Title: TG 18:1_32:1

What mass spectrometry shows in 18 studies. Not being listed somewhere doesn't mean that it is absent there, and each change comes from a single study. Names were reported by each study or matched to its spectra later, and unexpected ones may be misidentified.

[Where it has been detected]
  blood plasma (Homo sapiens)  4 studies
  liver (Mus musculus)  2 studies
  blood serum (Bos taurus)  1 study
  melanoma xenograft tumor (Homo sapiens with Mus musculus)  1 study
  blood serum (Homo sapiens)  1 study
  adipose stem cells (Homo sapiens)  1 study
  umbilical cord blood plasma (Homo sapiens)  1 study
  MCF-7 cells (Homo sapiens)  1 study
  T-47D cells (Homo sapiens)  1 study
  feces (Homo sapiens)  1 study
  A549 cells (Homo sapiens)  1 study
  T3M4 cells (Homo sapiens)  1 study
  bone marrow-derived macrophages (Mus musculus)  1 study
  liver tumor (Mus musculus)  1 study
  blood plasma (Mus musculus)  1 study
  white adipose tissue (Myotis lucifugus)  1 study

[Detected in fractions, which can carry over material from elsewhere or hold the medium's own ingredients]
  SH-SY5Y cells, endolysosomes (Homo sapiens)  1 study

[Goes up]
  plasma of mice bearing WM47 human melanoma xenografts | long-chain triglyceride ketogenic diet vs control diet | 3x (n=7)
  bone marrow-derived macrophages from male C57BL/6J mice | acetylated LDL preload vs untreated | 5x (n=4)
  bone marrow-derived macrophages from male C57BL/6J mice | TLR2 ligand (48 h) vs untreated | 5.2x (n=4)
  bone marrow-derived macrophages from male C57BL/6J mice | TLR3 ligand (48 h) vs untreated | 22x (n=4)
  bone marrow-derived macrophages from male C57BL/6J mice | TLR4 ligand (48 h) vs untreated | 70x (n=4); this study has 7 more such comparisons
  bone marrow-derived macrophages differentiated in culture from C57BL/6J mice | TLR2 ligand (24 h) vs untreated | 1.8x (n=4)
  bone marrow-derived macrophages differentiated in culture from C57BL/6J mice | TLR7 ligand (24 h) vs untreated | 1.7x (n=4)
  bone marrow-derived macrophages differentiated in culture from C57BL/6J mice | TLR9 ligand (24 h) vs untreated | 1.8x (n=4)
  bone marrow-derived macrophages differentiated in culture from C57BL/6J mice | TLR2 ligand (48 h) vs untreated | 6x (n=4); this study has 4 more such comparisons
  bone marrow-derived macrophages from C57BL/6J mice | TLR2 ligand (48 h) vs untreated, wild type | 7.5x (n=4)
  bone marrow-derived macrophages from C57BL/6J mice | TLR3 ligand (48 h) vs untreated, wild type | 6.7x (n=3)
  bone marrow-derived macrophages from C57BL/6J mice | TLR4 ligand (48 h) vs untreated, wild type | 15x (n=4)
  bone marrow-derived macrophages from C57BL/6J mice | TLR2 ligand (48 h) vs untreated, TRIF knockout | 6.3x (n=4); this study has 2 more such comparisons
  bone marrow-derived macrophages from C57BL/6J mice | TLR2 ligand (48 h) vs untreated | 5.8x (n=4)
  bone marrow-derived macrophages from C57BL/6J mice | TLR3 ligand (48 h) vs untreated | 21x (n=4)
  bone marrow-derived macrophages from C57BL/6J mice | TLR4 ligand (48 h) vs untreated | 19x (n=4)
  bone marrow-derived macrophages from C57BL/6J mice | TLR7 ligand (48 h) vs untreated | 23x (n=4); this study has 2 more such comparisons
  bone marrow-derived macrophages from C57BL/6J mice, wild-type | interferon-gamma vs untreated | 2.4x (n=4)
  bone marrow-derived macrophages from C57BL/6J mice, wild-type | TLR3 ligand vs untreated | 5.2x (n=4)
  bone marrow-derived macrophages from C57BL/6J mice, wild-type | TLR4 ligand vs untreated | 6.3x (n=4)
  bone marrow-derived macrophages from C57BL/6J mice, wild-type | TLR4 ligand plus interferon-gamma vs untreated | 13x (n=4); this study has 3 more such comparisons
  liver of adult male C57BL/6N mice | high fat diet vs control diet, both PBS injected | 6.8x (n=4)
  liver of adult male mice | chronic 10% CCl4 vs olive oil control | 2.2x (n=6)
  human MCF-7 breast cancer cells | giredestrant plus palbociclib (7 days) vs DMSO | 1.7x (n=4)

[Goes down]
  human MCF-7 breast cancer cells | giredestrant (14 days) vs DMSO | 1.5x (n=4)
  human T-47D breast cancer cells | giredestrant (1 nM, 7 days) vs DMSO | 1.7x (n=4)
  human T-47D breast cancer cells | giredestrant plus palbociclib (7 days) vs DMSO | 3x (n=4)